Title: ATP synthase F(1) complex subunit alpha, mitochondrial (Atp5f1a) in Rattus norvegicus

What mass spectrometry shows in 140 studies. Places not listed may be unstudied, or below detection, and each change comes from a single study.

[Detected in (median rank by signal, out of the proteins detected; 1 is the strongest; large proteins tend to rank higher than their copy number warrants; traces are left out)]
* left ventricle  no. 2 of 5400 (1 study)
* medial prefrontal cortex  no. 4 of 4500 (1 study)
* right ventricle  no. 4 of 3200 (2 studies, 2 to 5)
* cerebellum molecular layer  no. 5 of 5100 (1 study)
* cardiomyocytes  no. 4 of 3500 (4 studies, 2 to 160)
* kidney  no. 5 of 4000 (6 studies, 1 to 12)
* cerebellar white matter  no. 6 of 4900 (1 study)
* medial amygdala  no. 6 of 4500 (1 study)
* Sertoli cells  no. 6 of 4400 (1 study)
* kidney tubules  no. 7 of 5900 (1 study)
* right atrium  no. 7 of 5700 (1 study)
* glomerulus  no. 8 of 6200 (1 study)
* spermatocytes  no. 7 of 4300 (1 study)
* left atrium  no. 8 of 5600 (1 study)
* heart ventricle  no. 5 of 2100 (1 study)
* lateral septum  no. 7 of 3800 (1 study)
* nucleus accumbens  no. 10 of 5900 (2 studies, 7 to 14)
* heart  no. 6 of 2100 (14 studies, middle half 5 to 11)
* oligodendrocyte precursor cells  no. 9 of 3400 (1 study)
* heart left ventricle  no. 8 of 3000 (6 studies, 3 to 37)
* liver microtissues  no. 5 of 880 (1 study)
* frontal cortex  no. 14 of 5800 (2 studies, 11 to 16)
* atrial cardiomyocytes  no. 13 of 4400 (1 study)
* spermatids  no. 13 of 4200 (1 study)
* hippocampus  no. 12 of 3600 (10 studies, middle half 10 to 16)
* cortical neurons  no. 12 of 3300 (2 studies, 3 to 22)
* liver  no. 14 of 3000 (14 studies, middle half 8 to 30)
* neocortex  no. 15 of 3300 (1 study)
* INS-1E cells  no. 22 of 6300 (2 studies, 10 to 34)
* INS-1 cells  no. 20 of 5000 (1 study)
* primitive heart tube  no. 24 of 7100 (1 study)
* cochlea  no. 13 of 2000 (1 study)
* visual cortex  no. 14 of 1900 (1 study)
* brain  no. 21 of 3200 (9 studies, middle half 10 to 25)
* submandibular gland  no. 26 of 4700 (1 study)
* spinal cord  no. 30 of 5500 (4 studies, 23 to 35)
* INS-1 832/13 cells  no. 25 of 3200 (1 study)
* cardiomyocyte-neuron co-culture  no. 22 of 2500 (1 study)
* neurointermediate lobe of pituitary  no. 38 of 7400 (2 studies, 29 to 47)
* cardiac fibroblasts  no. 24 of 2800 (1 study)
* ovary  no. 23 of 2400 (1 study)
* bone marrow mesenchymal stromal cells  no. 41 of 7300 (1 study)
* spinal dorsal horn  no. 20 of 1700 (1 study)
* prostate  no. 31 of 3900 (1 study)
* heart primordium  no. 44 of 7200 (1 study)
* testis  no. 28 of 3000 (4 studies, 24 to 120)
* trigeminal ganglion  no. 38 of 4800 (1 study)
* NR8383 macrophages  no. 20 of 1300 (1 study)
* NR8383 cells  no. 34 of 3700 (2 studies, 20 to 49)
* lung  no. 41 of 5100 (3 studies, 32 to 190)
* muscle  no. 22 of 1400 (1 study)
* primary hepatocytes  no. 29 of 2200 (1 study)
* cultured neuronal cells  no. 50 of 6300 (1 study)
* skeletal muscle  no. 34 of 2600 (2 studies, 32 to 35)
* colon  no. 32 of 1800 (1 study)
* thymus  no. 52 of 3800 (1 study)
* tibialis anterior muscle  no. 22 of 640 (1 study)
* cerebral cortex  no. 56 of 3900 (1 study)
* C6 cells  no. 32 of 1100 (2 studies, 28 to 37)
* plantaris muscle  no. 34 of 1100 (1 study)
* RCS cells  no. 59 of 3400 (1 study)
* ependymal cells  no. 35 of 1100 (1 study)
* astrocytes  no. 54 of 2200 (2 studies, 46 to 62)
* gastrocnemius muscle  no. 24 of 400 (1 study)
* biotube graft  no. 65 of 1600 (1 study)
* tendon  no. 33 of 220 (1 study)
* skin  no. 72 of 780 (1 study)
* retina  no. 64 of 520 (2 studies, 37 to 91)
* spleen  no. 150 of 2600 (1 study)
* periodontal ligament  no. 64 of 190 (1 study)
* blood  no. 240 of 1400 (1 study)
* cerebrospinal fluid  no. 240 of 990 (1 study)
* urine  no. 570 of 1900 (1 study)
* bronchoalveolar lavage fluid  no. 320 of 470 (1 study)
* PC12 cells  no. 1200 of 3600 (3 studies, 64 to 1800)

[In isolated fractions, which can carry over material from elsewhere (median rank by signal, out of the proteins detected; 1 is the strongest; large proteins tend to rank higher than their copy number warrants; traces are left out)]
* right ventricle, mitochondria  no. 1 of 2500 (1 study)
* INS-1E cells, membranes  no. 3 of 9300 (1 study)
* striatum, membranes  no. 2 of 2400 (1 study)
* hippocampus, synaptosomes  no. 2 of 2100 (1 study)
* heart, mitochondria  no. 2 of 790 (1 study)
* frontal cortex, synaptosomes  no. 7 of 6700 (1 study)
* kidney, mitochondria  no. 4 of 810 (1 study)
* prefrontal cortex, synaptosomes  no. 7 of 1800 (1 study)
* cultured neurons, membranes  no. 9 of 2300 (1 study)
* hippocampus, synaptoneurosomes  no. 13 of 3800 (1 study)
* cardiomyocytes, membranes and myofilaments  no. 11 of 1500 (1 study)
* liver, microsomes  no. 27 of 5400 (1 study)
* spleen, extracellular matrix extract  no. 19 of 480 (1 study)
* forebrain, postsynaptic density lattice  no. 17 of 360 (1 study)
* prefrontal cortex, non-synaptic mitochondria  no. 42 of 960 (1 study)
* INS-1E cells, nucleus  no. 150 of 9300 (1 study)
* adrenal cortex, extracellular matrix  no. 27 of 170 (1 study)
* prefrontal cortex, cytosol  no. 79 of 1200 (2 studies)
* prefrontal cortex, synaptosol  no. 70 of 850 (1 study)
* spermatids, manchette  no. 160 of 1700 (1 study)
* urine, extracellular vesicles  no. 92 of 410 (1 study)
* cortical neurons, cell surface  no. 150 of 830 (1 study)
* outer renal cortex, depleted of abundant proteins  no. 200 of 1500 (1 study)
* forebrain, nucleus  no. 200 of 850 (1 study)
* juxtamedullary renal cortex, depleted of abundant proteins  no. 280 of 1500 (1 study)
* PC12 cells, culture medium  no. 300 of 1600 (2 studies, 52 to 550)
* brain, synaptic vesicles  no. 800 of 3200 (1 study)

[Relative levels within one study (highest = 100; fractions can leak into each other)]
* right ventricle 100, left ventricle 91, left atrium 49, right atrium 48
* heart 100, skeletal muscle 52, kidney 29, liver 26, down to lung 5
* kidney 100, skeletal muscle 72, testis 19, lung 13
* kidney 100, brain 74, liver 64, testis 25
* fractions of INS-1E cells: membranes 100, whole 37, nucleus 20, cytoplasm 1

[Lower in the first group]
* VAMP7 knockout vs wild type, in secreted proteins in the culture medium of rat PC12 cells: 5.9x (n=3)

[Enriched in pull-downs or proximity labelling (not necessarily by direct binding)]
* PDE2A2-mCherry pull-down vs mCherry alone, in RFP-Trap pull-downs from neonatal rat ventricular myocytes: 2.4x (n=3)
* PDE3A1-mCherry pull-down vs mCherry alone, in RFP-Trap pull-downs from neonatal rat ventricular myocytes: 4x (n=3)

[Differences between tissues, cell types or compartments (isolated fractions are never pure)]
* outer fraction vs inner fraction, in decellularized extracellular matrix from adult Sprague-Dawley rat adrenal cortex: 22x lower (n=6)
* synaptic vesicle fraction vs synaptosome fraction, in Rattus norvegicus brain: 390x lower (n=3)
* cardiac fibroblasts vs cardiomyocytes, in Rattus norvegicus: 3.3x lower (n=3)
* defect callus with scaffold vs contralateral bone, diabetic rats, 21 days, in femoral bone tissue of rats: 1.7x higher (n=4)
* cytoplasm vs total lysate, in Rattus norvegicus INS-1E cells: 160x lower (n=3)
* membrane fraction vs total lysate, in Rattus norvegicus INS-1E cells: 2.2x higher (n=3)
* nucleus vs total lysate, in Rattus norvegicus INS-1E cells: 1.8x lower (n=3)
* kidney vs lung, in Rattus norvegicus: 7x higher (n=8, technical repeats)
* tubules vs glomeruli, after ex vivo perifusion, in Rattus norvegicus: 2x higher (n=3)
* left atrium vs left ventricle, in heart tissue of rats: 1.9x lower (n=3)
* lung vs kidney, in Rattus norvegicus: 8.3x lower (n=4)
* skeletal muscle vs liver, both fresh frozen, in Rattus norvegicus: 3x higher (n=4)
* right atrium vs right ventricle, in heart tissue of rats: 2x lower (n=3)
* testis vs liver, both fresh frozen, in Rattus norvegicus: 2.7x lower (n=4)
* testis vs kidney, in Rattus norvegicus: 5x lower (n=4)
* testis vs liver, in Rattus norvegicus: 2.4x lower (n=3)